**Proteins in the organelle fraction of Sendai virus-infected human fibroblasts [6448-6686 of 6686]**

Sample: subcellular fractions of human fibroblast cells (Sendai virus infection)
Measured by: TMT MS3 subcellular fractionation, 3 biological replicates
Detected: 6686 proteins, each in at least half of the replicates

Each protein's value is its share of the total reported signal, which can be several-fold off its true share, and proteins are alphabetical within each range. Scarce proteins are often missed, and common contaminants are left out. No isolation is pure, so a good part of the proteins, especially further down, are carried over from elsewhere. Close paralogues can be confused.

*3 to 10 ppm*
Gene name	Protein id	Name
AEBP2	Q6ZN18	Zinc finger protein AEBP2
AGAP1	Q9UPQ3	Arf-GAP with GTPase, ANK repeat and PH domain-containing protein 1
AHRR	A9YTQ3	Aryl hydrocarbon receptor repressor
AMD1	P17707	S-adenosylmethionine decarboxylase proenzyme
ANAPC13	Q9BS18	Anaphase-promoting complex subunit 13
ARHGAP32	A7KAX9	Rho GTPase-activating protein 32
ARHGEF10L	Q9HCE6	Rho guanine nucleotide exchange factor 10-like protein
ARL6IP6	Q8N6S5	ADP-ribosylation factor-like protein 6-interacting protein 6
ATG14	Q6ZNE5	Beclin 1-associated autophagy-related key regulator
ATXN7	O15265	Ataxin-7
BMAL1	O00327	Basic helix-loop-helix ARNT-like protein 1
BMI1	P35226	Polycomb complex protein BMI-1
BTRC	Q9Y297	F-box/WD repeat-containing protein 1A
C4orf46	Q504U0	Renal cancer differentiation gene 1 protein
CARNMT1	Q8N4J0	Carnosine N-methyltransferase
CASKIN1	Q8WXD9	Caskin-1
CDCA7	Q9BWT1	Cell division cycle-associated protein 7
CDIPT	O14735	CDP-diacylglycerol--inositol 3-phosphatidyltransferase
CDT1	Q9H211	DNA replication factor Cdt1
CDYL2	Q8N8U2	Chromodomain Y-like protein 2
CEBPD	P49716	CCAAT/enhancer-binding protein delta
CENPS	Q8N2Z9	Centromere protein S
CHAC2	Q8WUX2	Glutathione-specific gamma-glutamylcyclotransferase 2
CIAO2A	Q9H5X1	Cytosolic iron-sulfur assembly component 2A
CRADD	P78560	Death domain-containing protein CRADD
CRYAB	P02511	Alpha-crystallin B chain
CXXC5	Q7LFL8	CXXC-type zinc finger protein 5
DCAF5	Q96JK2	DDB1- and CUL4-associated factor 5
DENND2A	Q9ULE3	DENN domain-containing protein 2A
DGKQ	P52824	Diacylglycerol kinase theta
DNAJC24	Q6P3W2	DnaJ homolog subfamily C member 24
DNAL1	Q4LDG9	Dynein axonemal light chain 1
DONSON	Q9NYP3	Protein downstream neighbor of Son
DUS1L	Q6P1R4	tRNA-dihydrouridine(16/17) synthase [NAD(P)(+)]-like
DZIP1L	Q8IYY4	Cilium assembly protein DZIP1L
EAF1	Q96JC9	ELL-associated factor 1
ELF2	Q15723	ETS-related transcription factor Elf-2
ELF4	Q99607	ETS-related transcription factor Elf-4
ELP5	Q8TE02	Elongator complex protein 5
EME1	Q96AY2	Structure-specific endonuclease subunit EME1
EPC1	Q9H2F5	Enhancer of polycomb homolog 1
ETS2	P15036	Protein C-ets-2
EVA1A	Q9H8M9	Protein eva-1 homolog A
EZH1	Q92800	Histone-lysine N-methyltransferase EZH1
FAM133A	Q8N9E0	Protein FAM133A
FAM98C	Q17RN3	Protein FAM98C
FANCL	Q9NW38	E3 ubiquitin-protein ligase FANCL
FBXL12	Q9NXK8	F-box/LRR-repeat protein 12
FBXW8	Q8N3Y1	F-box/WD repeat-containing protein 8
FKBPL	Q9UIM3	FK506-binding protein-like
FLI1	Q01543	Friend leukemia integration 1 transcription factor
FOXC1	Q12948	Forkhead box protein C1
GAB1	Q13480	GRB2-associated-binding protein 1
GAB2	Q9UQC2	GRB2-associated-binding protein 2
GABPB1	Q06547	GA-binding protein subunit beta-1
GABPB2	Q8TAK5	GA-binding protein subunit beta-2
GAN	Q9H2C0	Gigaxonin
GID4	Q8IVV7	Glucose-induced degradation protein 4 homolog
GTF2A1	P52655	Transcription initiation factor IIA subunit 1
GTF2A2	P52657	Transcription initiation factor IIA subunit 2
GTF2H4	Q92759	General transcription factor IIH subunit 4
H3-3A	P84243	Histone H3.3
HDDC3	Q8N4P3	Guanosine-3',5'-bis(diphosphate) 3'-pyrophosphohydrolase MESH1
HECW1	Q76N89	E3 ubiquitin-protein ligase HECW1
HIVEP1	P15822	Zinc finger protein 40
HMGXB3	Q12766	HMG domain-containing protein 3
ID1	P41134	DNA-binding protein inhibitor ID-1
IFFO2	Q5TF58	Intermediate filament family orphan 2
IGFN1	Q86VF2	Immunoglobulin-like and fibronectin type III domain-containing protein 1
IL18	Q14116	Interleukin-18
ING1	Q9UK53	Inhibitor of growth protein 1
ING2	Q9H160	Inhibitor of growth protein 2
ING3	Q9NXR8	Inhibitor of growth protein 3
INO80B	Q9C086	INO80 complex subunit B
INO80D	Q53TQ3	INO80 complex subunit D
IRF1	P10914	Interferon regulatory factor 1
IRF3	Q14653	Interferon regulatory factor 3
KAT6A	Q92794	Histone acetyltransferase KAT6A
KCTD17	Q8N5Z5	BTB/POZ domain-containing protein KCTD17
KCTD18	Q6PI47	BTB/POZ domain-containing protein KCTD18
KDM3A	Q9Y4C1	Lysine-specific demethylase 3A
KDM4A	O75164	Lysine-specific demethylase 4A
KLF12	Q9Y4X4	Krueppel-like factor 12
KLHDC2	Q9Y2U9	Kelch domain-containing protein 2
KLHL36	Q8N4N3	Kelch-like protein 36
KMT2E	Q8IZD2	Inactive histone-lysine N-methyltransferase 2E
KPTN	Q9Y664	KICSTOR complex protein kaptin
L3MBTL2	Q969R5	Lethal(3)malignant brain tumor-like protein 2
LRR1	Q96L50	Leucine-rich repeat protein 1
LTBP3	Q9NS15	Latent-transforming growth factor beta-binding protein 3
LYSMD2	Q8IV50	LysM and putative peptidoglycan-binding domain-containing protein 2
MAML1	Q92585	Mastermind-like protein 1
MAST3	O60307	Microtubule-associated serine/threonine-protein kinase 3
MAX	P61244	Protein max
MCRIP2	Q9BUT9	MAPK regulated corepressor interacting protein 2
MED19	A0JLT2	Mediator of RNA polymerase II transcription subunit 19
MED28	Q9H204	Mediator of RNA polymerase II transcription subunit 28
METTL2B	Q6P1Q9	tRNA N(3)-cytidine methyltransferase METTL2B
MFSD4B	Q5TF39	Sodium-dependent glucose transporter 1
MIER2	Q8N344	Mesoderm induction early response protein 2
MOB2	Q70IA6	MOB kinase activator 2
MSANTD2	Q6P1R3	Myb/SANT-like DNA-binding domain-containing protein 2
MUS81	Q96NY9	Structure-specific endonuclease subunit MUS81
NAAA	Q02083	N-acylethanolamine-hydrolyzing acid amidase
NACC2	Q96BF6	Nucleus accumbens-associated protein 2
NARF	Q9UHQ1	Nuclear prelamin A recognition factor
NCAM2	O15394	Neural cell adhesion molecule 2
NDOR1	Q9UHB4	NADPH-dependent diflavin oxidoreductase 1
NOL4L	Q96MY1	Nucleolar protein 4-like
NRGN	Q92686	Neurogranin
NUDT11	Q96G61	Diphosphoinositol polyphosphate phosphohydrolase 3-beta
NYNRIN	Q9P2P1	Protein NYNRIN
OIP5	O43482	Protein Mis18-beta
OPA3	Q9H6K4	Optic atrophy 3 protein
OTUD1	Q5VV17	OTU domain-containing protein 1
PACC1	Q9H813	Proton-activated chloride channel
PCBD1	P61457	Pterin-4-alpha-carbinolamine dehydratase
PCDHGA4	Q9Y5G9	Protocadherin gamma-A4
PCGF5	Q86SE9	Polycomb group RING finger protein 5
PCTP	Q9UKL6	Phosphatidylcholine transfer protein
PHF12	Q96QT6	PHD finger protein 12
POLE4	Q9NR33	DNA polymerase epsilon subunit 4
POLH	Q9Y253	DNA polymerase eta
POLR3K	Q9Y2Y1	DNA-directed RNA polymerase III subunit RPC10
PPFIBP2	Q8ND30	Liprin-beta-2
PPL	O60437	Periplakin
PPM1D	O15297	Protein phosphatase 1D
PPP1R3D	O95685	Protein phosphatase 1 regulatory subunit 3D
PPP2CA	P67775	Serine/threonine-protein phosphatase 2A catalytic subunit alpha isoform
PRDM2	Q13029	PR domain zinc finger protein 2
PRRT3	Q5FWE3	Proline-rich transmembrane protein 3
PSMB9	P28065	Proteasome subunit beta type-9
PTER	Q96BW5	N-acetyltaurine hydrolase
PYGO2	Q9BRQ0	Pygopus homolog 2
R3HDM4	Q96D70	R3H domain-containing protein 4
RAD51B	O15315	DNA repair protein RAD51 homolog 2
RAD9A	Q99638	Cell cycle checkpoint control protein RAD9A
RANGRF	Q9HD47	Ran guanine nucleotide release factor
RBM7	Q9Y580	RNA-binding protein 7
REL	Q04864	Proto-oncogene c-Rel
RGP1	Q92546	RAB6A-GEF complex partner protein 2
RIN3	Q8TB24	Ras and Rab interactor 3
RIOX1	Q9H6W3	Ribosomal oxygenase 1
RIPOR2	Q9Y4F9	Rho family-interacting cell polarization regulator 2
RLIM	Q9NVW2	E3 ubiquitin-protein ligase RLIM
RNF146	Q9NTX7	E3 ubiquitin-protein ligase RNF146
RNF19B	Q6ZMZ0	E3 ubiquitin-protein ligase RNF19B
RNF2	Q99496	E3 ubiquitin-protein ligase RING2
RNF7	Q9UBF6	RING-box protein 2
RPAIN	Q86UA6	RPA-interacting protein
RPP25L	Q8N5L8	Ribonuclease P protein subunit p25-like protein
RPS19BP1	Q86WX3	Active regulator of SIRT1
S100A3	P33764	Protein S100-A3
S100PBP	Q96BU1	S100P-binding protein
S1PR3	Q99500	Sphingosine 1-phosphate receptor 3
SCAI	Q8N9R8	Protein SCAI
SEPHS2	Q99611	Selenide, water dikinase 2
SEPSECS	Q9HD40	O-phosphoseryl-tRNA(Sec) selenium transferase
SERGEF	Q9UGK8	Secretion-regulating guanine nucleotide exchange factor
SFR1	Q86XK3	Swi5-dependent recombination DNA repair protein 1 homolog
SIPA1L2	Q9P2F8	Signal-induced proliferation-associated 1-like protein 2
SIRT6	Q8N6T7	NAD-dependent protein deacylase sirtuin-6
SLC10A7	Q0GE19	Sodium/bile acid cotransporter 7
SMARCD3	Q6STE5	SWI/SNF-related matrix-associated actin-dependent regulator of chromatin subfamily D member 3
SNAI2	O43623	Zinc finger protein SNAI2
SOCS2	O14508	Suppressor of cytokine signaling 2
SOX13	Q9UN79	Transcription factor SOX-13
SPATA2	Q9UM82	Spermatogenesis-associated protein 2
SRF	P11831	Serum response factor
SS18	Q15532	Protein SSXT
SSBP3	Q9BWW4	Single-stranded DNA-binding protein 3
STRBP	Q96SI9	Spermatid perinuclear RNA-binding protein
TAB3	Q8N5C8	TGF-beta-activated kinase 1 and MAP3K7-binding protein 3
TAF12	Q16514	Transcription initiation factor TFIID subunit 12
TAF5	Q15542	Transcription initiation factor TFIID subunit 5
TASP1	Q9H6P5	Threonine aspartase 1
TBC1D12	O60347	TBC1 domain family member 12
TBPL2	Q6SJ96	TATA box-binding protein-like 2
TBX5	Q99593	T-box transcription factor TBX5
TENT2	Q6PIY7	Poly(A) RNA polymerase GLD2
THTPA	Q9BU02	Thiamine-triphosphatase
TINF2	Q9BSI4	TERF1-interacting nuclear factor 2
TMEM161A	Q9NX61	Transmembrane protein 161A
TMPPE	Q6ZT21	Transmembrane protein with metallophosphoesterase domain
TOX2	Q96NM4	TOX high mobility group box family member 2
TPPP	O94811	Tubulin polymerization-promoting protein
TRMT13	Q9NUP7	tRNA:m(4)X modification enzyme TRM13 homolog
TRNAU1AP	Q9NX07	tRNA selenocysteine 1-associated protein 1
TSC22D1	Q15714	TSC22 domain family protein 1
TSEN54	Q7Z6J9	tRNA-splicing endonuclease subunit Sen54
TTF1	Q15361	Transcription termination factor 1
TXNRD3	Q86VQ6	Thioredoxin reductase 3
TYW3	Q6IPR3	tRNA wybutosine-synthesizing protein 3 homolog
UNKL	Q9H9P5	Putative E3 ubiquitin-protein ligase UNKL
USF1	P22415	Upstream stimulatory factor 1
USP38	Q8NB14	Ubiquitin carboxyl-terminal hydrolase 38
VCAN	P13611	Versican core protein
WASH6P	Q9NQA3	WAS protein family homolog 6
WTIP	A6NIX2	Wilms tumor protein 1-interacting protein
XPA	P23025	DNA repair protein complementing XP-A cells
ZBTB47	Q9UFB7	Zinc finger and BTB domain-containing protein 47
ZCRB1	Q8TBF4	Zinc finger CCHC-type and RNA-binding motif-containing protein 1
ZFAND3	Q9H8U3	AN1-type zinc finger protein 3
ZFPM2	Q8WW38	Zinc finger protein ZFPM2
ZKSCAN8	Q15776	Zinc finger protein with KRAB and SCAN domains 8
ZNF316	A6NFI3	Zinc finger protein 316
ZNF33A	Q06730	Zinc finger protein 33A
ZNF428	Q96B54	Zinc finger protein 428
ZNF444	Q8N0Y2	Zinc finger protein 444
ZNF460	Q14592	Zinc finger protein 460
ZZZ3	Q8IYH5	ZZ-type zinc finger-containing protein 3

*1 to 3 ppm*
Symbol	Accession	Name
ADAT3	Q96EY9	Probable inactive tRNA-specific adenosine deaminase-like protein 3
ARHGEF3	Q9NR81	Rho guanine nucleotide exchange factor 3
CDKN3	Q16667	Cyclin-dependent kinase inhibitor 3
CHSY3	Q70JA7	Chondroitin sulfate synthase 3
DNMT3A	Q9Y6K1	DNA (cytosine-5)-methyltransferase 3A
EEIG1	Q5T9C2	Early estrogen-induced gene 1 protein
FBXW5	Q969U6	F-box/WD repeat-containing protein 5
FIRRM	Q9NSG2	FIGNL1-interacting regulator of recombination and mitosis
GZF1	Q9H116	GDNF-inducible zinc finger protein 1
JADE2	Q9NQC1	E3 ubiquitin-protein ligase Jade-2
MTF1	Q14872	Metal regulatory transcription factor 1
MYNN	Q9NPC7	Myoneurin
NFYB	P25208	Nuclear transcription factor Y subunit beta
OPLAH	O14841	5-oxoprolinase
PABIR1	Q96E09	PPP2R1A-PPP2R2A-interacting phosphatase regulator 1
PIAS2	O75928	E3 SUMO-protein ligase PIAS2
POU2F2	P09086	POU domain, class 2, transcription factor 2
PSMG4	Q5JS54	Proteasome assembly chaperone 4
PTPN18	Q99952	Tyrosine-protein phosphatase non-receptor type 18
QNG1	Q5T6V5	Queuosine 5'-phosphate N-glycosylase/hydrolase
RCAN3	Q9UKA8	Calcipressin-3
SEMA5B	Q9P283	Semaphorin-5B
TSEN15	Q8WW01	tRNA-splicing endonuclease subunit Sen15
UBE2E2	Q96LR5	Ubiquitin-conjugating enzyme E2 E2
USP37	Q86T82	Ubiquitin carboxyl-terminal hydrolase 37
ZBED1	O96006	E3 SUMO-protein ligase ZBED1
ZMAT5	Q9UDW3	Zinc finger matrin-type protein 5

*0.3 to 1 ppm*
Gene	Accession	Protein
SPIN4	Q56A73	Spindlin-4